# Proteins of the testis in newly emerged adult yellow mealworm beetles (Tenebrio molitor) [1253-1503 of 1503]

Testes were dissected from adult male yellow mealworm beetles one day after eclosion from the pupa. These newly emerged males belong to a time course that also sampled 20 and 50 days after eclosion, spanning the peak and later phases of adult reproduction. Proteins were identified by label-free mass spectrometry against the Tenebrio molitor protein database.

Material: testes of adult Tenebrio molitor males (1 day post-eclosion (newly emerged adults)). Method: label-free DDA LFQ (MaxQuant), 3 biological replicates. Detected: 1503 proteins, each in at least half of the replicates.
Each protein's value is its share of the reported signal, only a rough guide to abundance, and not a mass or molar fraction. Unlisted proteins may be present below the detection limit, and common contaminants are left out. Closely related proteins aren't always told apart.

Id,Protein,Share (ppm),Found in
XP_068894577.1,S-methyl-5-thioadenosine phosphorylase,33,2/3
XP_068914249.1,L-dopachrome tautomerase yellow-f2-like,33,3/3
XP_068908394.1,26S proteasome non-ATPase regulatory subunit 10-like,33,3/3
XP_068898575.1,malectin isoform X2,32,2/3
XP_068895171.1,uncharacterized protein ND-B14.7,32,3/3
XP_068894647.1,"trifunctional enzyme subunit beta, mitochondrial",32,3/3
XP_068917144.1,elongation factor 1-beta-like isoform X1,32,3/3
XP_068909433.1,chondroadherin-like,32,2/3
XP_068903076.1,probable 26S proteasome non-ATPase regulatory subunit 3,32,3/3
XP_068909787.1,coatomer subunit epsilon,32,2/3
XP_068898604.1,exportin-1,32,3/3
XP_068912018.1,cAMP-dependent protein kinase catalytic subunit beta-like,32,3/3
XP_068911192.1,serine/threonine-protein phosphatase 6 regulatory subunit 3 isoform X3,32,3/3
XP_068913968.1,small ribosomal subunit protein eS6-like,32,3/3
XP_068910556.1,small ribosomal subunit protein uS12,32,3/3
XP_068906756.1,uncharacterized protein,32,2/3
XP_068903518.1,adenylate kinase isoenzyme 1-like,32,3/3
XP_068909123.1,NADH-ubiquinone oxidoreductase 49 kDa subunit-like isoform X2,31,3/3
XP_068908525.1,proteasome inhibitor PI31 subunit,31,2/3
XP_068894880.1,adenylate kinase 7-like,31,3/3
XP_068913227.1,serine protease inhibitor 3/4-like,31,2/3
XP_068912074.1,lipase maturation factor 2-like,31,2/3
XP_068895087.1,guanine nucleotide exchange factor MSS4,31,2/3
XP_068902603.1,nucleolar and coiled-body phosphoprotein 1 isoform X2,30,3/3
XP_068901553.1,large ribosomal subunit protein eL22-like,30,2/3
XP_068904159.1,cuticle protein CP14.6-like,30,3/3
XP_068899021.1,"glycine dehydrogenase (decarboxylating), mitochondrial",30,2/3
XP_068893512.1,"serine--tRNA ligase, cytoplasmic",30,3/3
XP_068906762.1,nitrilase and fragile histidine triad fusion protein NitFhit,30,3/3
XP_068905901.1,V-type proton ATPase subunit d,29,3/3
XP_068913909.1,uncharacterized protein Inos,29,2/3
XP_068892359.1,juvenile hormone epoxide hydrolase 1-like,29,3/3
XP_068913726.1,protein yellow-like,29,3/3
XP_068915161.1,small ribosomal subunit protein uS4,29,3/3
XP_068914453.1,uncharacterized protein,29,3/3
XP_068907533.1,aldo-keto reductase family 1 member B1-like,28,3/3
XP_068899884.1,large ribosomal subunit protein eL14 isoform X3,28,3/3
XP_068896483.1,translocon-associated protein subunit alpha,28,2/3
XP_068912288.1,"glutamate dehydrogenase, mitochondrial-like",28,2/3
XP_068907244.1,Krueppel homolog 2,28,3/3
XP_068911411.1,tubulin-specific chaperone D,28,3/3
XP_068909870.1,"eukaryotic translation initiation factor 2 subunit 3, X-linked-like isoform X2",28,3/3
XP_068896818.1,protein Loquacious isoform X6,28,3/3
XP_068910647.1,aldo-keto reductase family 1 member B1-like,28,3/3
XP_068912034.1,(3R)-3-hydroxyacyl-CoA dehydrogenase,27,2/3
XP_068899323.1,hemocytin isoform X2,27,2/3
XP_068913071.1,tropomodulin isoform X7,27,3/3
XP_068916704.1,polyadenylate-binding protein 1 isoform X2,27,3/3
XP_068900030.1,"putative tricarboxylate transport protein, mitochondrial",27,2/3
XP_068893332.1,adipocyte plasma membrane-associated protein Hemomucin-like,27,3/3
XP_068898669.1,uncharacterized protein Non2,27,3/3
XP_068892772.1,ran GTPase-activating protein 1-like,27,3/3
XP_068894421.1,hemocyte protein-glutamine gamma-glutamyltransferase-like,27,3/3
XP_068897872.1,uncharacterized protein,27,2/3
XP_068911970.1,microtubule-associated protein futsch-like,27,2/3
XP_068915425.1,galactokinase-like,27,3/3
XP_068901124.1,sorting and assembly machinery component 50 homolog B,27,2/3
XP_068903254.1,EH domain-containing protein 1-like,27,3/3
XP_068898038.1,titin,27,2/3
XP_068903085.1,LIM domain-containing protein jub isoform X2,26,2/3
XP_068894216.1,armadillo repeat-containing protein 6 homolog,26,3/3
XP_068894441.1,metaxin-2 isoform X2,26,2/3
XP_068898843.1,acylamino-acid-releasing enzyme-like,26,2/3
XP_068917912.1,sulfhydryl oxidase 2-like,26,2/3
XP_068914742.1,uncharacterized protein,26,2/3
XP_068893193.1,succinate--CoA ligase,26,2/3
XP_068911041.1,alpha-2-macroglobulin receptor-associated protein,26,2/3
XP_068894238.1,"ATP synthase subunit gamma, mitochondrial",26,3/3
XP_068899886.1,prohibitin-2,26,3/3
XP_068910994.1,sorbitol dehydrogenase-like,26,2/3
XP_068914401.1,ribokinase-like isoform X2,26,2/3
XP_068915945.1,cytoplasmic phosphatidylinositol transfer protein 1,26,2/3
XP_068895225.1,"GTP:AMP phosphotransferase AK3, mitochondrial",26,3/3
XP_068912842.1,"heat shock protein 75 kDa, mitochondrial",25,3/3
XP_068893887.1,testis-specific serine/threonine-protein kinase 3,25,3/3
XP_068905207.1,protein Pixie,25,2/3
XP_068916384.1,NEDD8-conjugating enzyme Ubc12,25,2/3
XP_068910396.1,signal peptidase complex catalytic subunit SEC11A,25,2/3
XP_068903238.1,15-hydroxyprostaglandin dehydrogenase,25,2/3
XP_068899637.1,small nuclear ribonucleoprotein Sm D3,25,3/3
XP_068913551.1,eukaryotic translation initiation factor 3 subunit D,25,2/3
XP_068912114.1,catalase-like isoform X2,25,2/3
XP_068896443.1,SUMO-activating enzyme subunit 2,25,2/3
XP_068906289.1,B-cell receptor-associated protein 31 isoform X1,25,2/3
XP_068917646.1,laminin subunit beta-1 isoform X2,25,2/3
XP_068905311.1,DEAD-box helicase Dbp80,24,2/3
XP_068905801.1,putative ATP-dependent RNA helicase Pl10,24,3/3
XP_068897651.1,armadillo repeat-containing protein gudu,24,3/3
XP_068911611.1,large ribosomal subunit protein eL8,24,3/3
XP_068907383.1,uncharacterized protein Art3,24,2/3
XP_068912156.1,cytosolic purine 5-nucleotidase isoform X3,24,2/3
XP_068903189.1,cdc42 homolog,24,2/3
XP_068908330.1,ATP-dependent RNA helicase me31b,24,3/3
XP_068904557.1,"probable citrate synthase 2, mitochondrial",24,3/3
XP_068907313.1,luciferin 4-monooxygenase-like,24,2/3
XP_068915624.1,kinesin-like protein Klp10A,24,3/3
XP_068904200.1,"alanine--tRNA ligase, cytoplasmic",24,2/3
XP_068896322.1,glutamate--cysteine ligase regulatory subunit,24,2/3
XP_068916363.1,dolichyl-diphosphooligosaccharide--protein glycosyltransferase subunit 1,24,3/3
XP_068916991.1,uncharacterized protein wdp isoform X2,23,2/3
XP_068916422.1,AP-2 complex subunit alpha isoform X3,23,2/3
XP_068902358.1,vinculin isoform X4,23,3/3
XP_068892360.1,juvenile hormone epoxide hydrolase 1-like,23,2/3
XP_068908484.1,"arginine--tRNA ligase, cytoplasmic",23,3/3
XP_068914342.1,cytochrome b5-related protein-like,23,2/3
XP_068898219.1,fatty acid-binding protein-like,23,2/3
XP_068901706.1,dynein axonemal assembly factor 1 homolog,23,2/3
XP_068902626.1,glycerophosphocholine phosphodiesterase GPCPD1-like,23,2/3
XP_068907534.1,"1,5-anhydro-D-fructose reductase-like",23,3/3
XP_068894975.1,putative leucine-rich repeat-containing protein DDB_G0290503,23,3/3
XP_068905982.1,COP9 signalosome complex subunit 1b isoform X2,23,3/3
XP_068910147.1,small ribosomal subunit protein uS9 isoform X2,23,2/3
XP_068904000.1,proline-rich protein 2-like isoform X2,22,3/3
XP_068904688.1,EF-hand domain-containing protein 1-like,22,2/3
XP_068900116.1,titin homolog,22,2/3
XP_068893045.1,protein transport protein Sec24C,22,2/3
XP_068914542.1,NADH dehydrogenase [ubiquinone] 1 beta subcomplex subunit 10,22,3/3
XP_068908497.1,NEDD8 ultimate buster 1-like isoform X2,22,2/3
XP_068899150.1,proteasome activator complex subunit 3 isoform X2,22,2/3
XP_068908641.1,exportin-7 isoform X3,22,2/3
XP_068899175.1,NCK-interacting protein with SH3 domain,21,3/3
XP_068898956.1,probable small nuclear ribonucleoprotein Sm D2,21,2/3
XP_068893086.1,"ATP synthase subunit b, mitochondrial-like",21,3/3
XP_068913029.1,bifunctional phosphoribosylaminoimidazole carboxylase/phosphoribosylaminoimidazole succinocarboxamide synthetase,21,3/3
XP_068904841.1,dynein axonemal heavy chain 7,21,3/3
XP_068908797.1,glutathione S-transferase 1,21,2/3
XP_068901711.1,guanine nucleotide-binding protein subunit beta-1,21,2/3
XP_068908864.1,3-oxoacyl-[acyl-carrier-protein] reductase FabG-like,21,2/3
XP_068909670.1,importin subunit alpha-1,20,3/3
XP_068892596.1,"type 1 phosphatidylinositol 4,5-bisphosphate 4-phosphatase",20,2/3
XP_068905213.1,carnitine O-acetyltransferase-like isoform X2,20,2/3
XP_068901239.1,heterogeneous nuclear ribonucleoprotein U-like protein 2,20,3/3
XP_068913009.1,"short/branched chain specific acyl-CoA dehydrogenase, mitochondrial-like",20,2/3
XP_068913735.1,glutathione S-transferase theta-1,20,3/3
XP_068901681.1,protein unc-45 homolog B-like,20,2/3
XP_068907998.1,uncharacterized protein,20,3/3
XP_068911278.1,trans-Golgi network integral membrane protein TGN38-like,19,2/3
XP_068898866.1,twinfilin,19,2/3
XP_068896103.1,15-hydroxyprostaglandin dehydrogenase,19,2/3
XP_068895714.1,staphylococcal nuclease domain-containing protein 1 isoform X2,19,3/3
XP_068892692.1,glutathione S-transferase 1-like,19,2/3
XP_068899200.1,corrinoid adenosyltransferase MMAB-like,19,2/3
XP_068912874.1,kynurenine aminotransferase-like,19,2/3
XP_068907359.1,"pyruvate carboxylase, mitochondrial isoform X2",19,3/3
XP_068904926.1,uncharacterized protein,19,3/3
XP_068915372.1,pyruvate kinase-like isoform X1,19,2/3
XP_068896757.1,DNA primase small subunit,19,2/3
XP_068905403.1,cilia- and flagella-associated protein 52,19,3/3
XP_068899084.1,adenylate kinase 9-like,19,2/3
XP_068894468.1,cyclin-dependent kinase 10,19,3/3
XP_068898003.1,pre-mRNA-processing factor 19,19,2/3
XP_068909104.1,dehydrogenase/reductase SDR family member 4-like,18,2/3
XP_068899638.1,"carnitine O-palmitoyltransferase 1, liver isoform isoform X3",18,2/3
XP_068896340.1,testis-specific serine/threonine-protein kinase 3-like,18,3/3
XP_068900146.1,phosphatidylinositol transfer protein alpha isoform isoform X3,18,2/3
XP_068916961.1,histone deacetylase 6 isoform X1,18,2/3
XP_068905922.1,protein transport protein Sec61 subunit beta,18,2/3
XP_068917986.1,ATP-dependent RNA helicase p62-like isoform X3,18,3/3
XP_068901709.1,probable galactose-1-phosphate uridylyltransferase,18,2/3
XP_068912674.1,neutral alpha-glucosidase C-like isoform X2,18,2/3
XP_068900151.1,large ribosomal subunit protein eL32,18,2/3
XP_068896513.1,UDP-glycosyltransferase UGT5-like,18,2/3
XP_068913655.1,pyruvate kinase-like isoform X2,18,2/3
XP_068916646.1,uncharacterized protein,18,2/3
XP_068916097.1,acyl-coenzyme A oxidase 1,17,2/3
XP_068895347.1,spermine oxidase-like,17,3/3
XP_068898427.1,protein transport protein Sec61 subunit alpha,17,2/3
XP_068911212.1,xylulose kinase,17,2/3
XP_068909097.1,probable transaldolase,17,3/3
XP_068898043.1,alanine--glyoxylate aminotransferase-like,17,3/3
XP_068915857.1,"putative ATP synthase subunit f, mitochondrial",17,2/3
XP_068915150.1,spermatogenesis-associated protein 20,17,2/3
XP_068894852.1,delta-aminolevulinic acid dehydratase,17,2/3
XP_068911110.1,COP9 signalosome complex subunit 2-like,17,2/3
XP_068908500.1,"probable methylmalonate-semialdehyde/malonate-semialdehyde dehydrogenase [acylating], mitochondrial",17,2/3
XP_068896914.1,protein RER1 isoform X2,16,2/3
XP_068914153.1,2-hydroxyacyl-CoA lyase 1,16,2/3
XP_068902537.1,UDP-glucose:glycoprotein glucosyltransferase isoform X2,16,2/3
XP_068899822.1,"short-chain specific acyl-CoA dehydrogenase, mitochondrial",16,3/3
XP_068900268.1,uncharacterized protein,16,2/3
XP_068896491.1,NHP2-like protein 1,16,2/3
XP_068908519.1,"1,5-anhydro-D-fructose reductase-like",16,2/3
XP_068904299.1,cytoplasmic dynein 1 light intermediate chain 2 isoform X1,16,2/3
XP_068906465.1,mitochondrial amidoxime reducing component 2,16,2/3
XP_068900999.1,centrosomal protein of 120 kDa-like,16,2/3
XP_068904831.1,dnaJ homolog subfamily C member 3 isoform X2,15,2/3
XP_068895753.1,UDP-glucose 4-epimerase-like isoform X2,15,2/3
XP_068894369.1,exportin-2 isoform X1,15,2/3
XP_068905165.1,maternal protein tudor isoform X6,15,3/3
XP_068895151.1,UTP--glucose-1-phosphate uridylyltransferase isoform X6,15,3/3
XP_068898972.1,ADP-ribosylation factor-like protein 6-interacting protein 1 isoform X1,15,2/3
XP_068905359.1,large ribosomal subunit protein eL13-like,14,2/3
XP_068899826.1,serine/threonine-protein phosphatase PP1-gamma catalytic subunit A,14,2/3
XP_068913605.1,uncharacterized protein,14,3/3
XP_068903621.1,extended synaptotagmin-2-B isoform X2,14,3/3
XP_068895407.1,glucose-6-phosphate isomerase isoform X1,14,3/3
XP_068896272.1,protein SEC13 homolog,14,3/3
XP_068904561.1,isocitrate dehydrogenase,14,3/3
XP_068904304.1,protein Mo25,14,2/3
XP_068896422.1,coatomer subunit delta,14,3/3
XP_068899766.1,chymotrypsin-1-like,14,3/3
XP_068894983.1,DNA damage-binding protein 1,14,2/3
XP_068912718.1,juvenile hormone esterase-like,14,2/3
XP_068907818.1,glycogen synthase kinase-3 beta-like isoform X5,14,2/3
XP_068894543.1,V-type proton ATPase subunit C isoform X2,14,2/3
XP_068917309.1,inosine-5-monophosphate dehydrogenase,14,2/3
XP_068896651.1,vigilin,13,2/3
XP_068907263.1,signal peptidase complex subunit 3,13,2/3
XP_068898274.1,"4-aminobutyrate aminotransferase, mitochondrial-like isoform X2",13,2/3
XP_068895052.1,"probable pyruvate dehydrogenase E1 component subunit alpha, mitochondrial isoform X2",13,2/3
XP_068918191.1,valine--tRNA ligase,13,2/3
XP_068911332.1,mitochondrial-processing peptidase subunit alpha,12,2/3
XP_068904863.1,adenosylhomocysteinase,12,2/3
XP_068907007.1,uncharacterized protein,12,3/3
XP_068900675.1,"ADP,ATP carrier protein 2",12,2/3
XP_068897428.1,probable isocitrate dehydrogenase,12,2/3
XP_068894055.1,"dynein beta chain, ciliary-like",12,3/3
XP_068901445.1,ubiquitin-fold modifier-conjugating enzyme 1,12,2/3
XP_068899750.1,vesicle-fusing ATPase 2-like isoform X1,12,2/3
XP_068906733.1,histidine--tRNA ligase,12,2/3
XP_068905699.1,coatomer subunit beta,12,3/3
XP_068909731.1,uncharacterized protein Cpr97Eb,11,2/3
XP_068903348.1,"aspartate aminotransferase, mitochondrial",11,3/3
XP_068898486.1,CAP-Gly domain-containing linker protein 1-like,11,2/3
XP_068907720.1,phosphoribosylformylglycinamidine synthase,11,2/3
XP_068910136.1,"sulfide:quinone oxidoreductase, mitochondrial",10,2/3
XP_068896486.1,non-lysosomal glucosylceramidase,10,3/3
XP_068892492.1,alanyl-tRNA editing protein Aarsd1,9.9,2/3
XP_068903270.1,large ribosomal subunit protein uL22,9.9,2/3
XP_068916273.1,contactin,9.5,3/3
XP_068913114.1,"glutamate dehydrogenase, mitochondrial-like",8.9,3/3
XP_068899183.1,annexin B9-like isoform X2,8.2,2/3
XP_068911991.1,"cysteine--tRNA ligase, cytoplasmic",7.9,2/3
XP_068913956.1,eukaryotic translation initiation factor 3 subunit B,7.8,2/3
XP_068906612.1,"sarcosine dehydrogenase, mitochondrial-like",7.6,3/3
XP_068916287.1,"very long-chain specific acyl-CoA dehydrogenase, mitochondrial isoform X2",7,3/3
XP_068917584.1,neuroglian isoform X2,6.5,3/3
XP_068910778.1,delta-1-pyrroline-5-carboxylate synthase,5.8,3/3
XP_068910506.1,coatomer subunit beta,5.7,3/3
XP_068894061.1,uncharacterized protein,5.7,2/3
XP_068896848.1,stalled ribosome sensor GCN1,5.6,2/3
XP_068901730.1,acetyl-CoA carboxylase isoform X2,5.4,3/3
XP_068915957.1,mitochondrial 2-oxoglutarate/malate carrier protein-like,5.2,2/3
XP_068906275.1,lysosomal alpha-mannosidase-like isoform X3,4.3,2/3
XP_068917824.1,spermatophorin SP23,4.3,3/3
XP_068892939.1,bifunctional glutamate/proline--tRNA ligase,4.2,2/3
XP_068915411.1,V-type proton ATPase subunit H isoform X4,4,2/3
XP_068901126.1,inositol oxygenase,3.8,2/3
XP_068892413.1,fatty acid synthase,3.4,3/3
XP_068900281.1,glucose dehydrogenase,3.3,2/3
XP_068900270.1,uncharacterized protein,2.6,2/3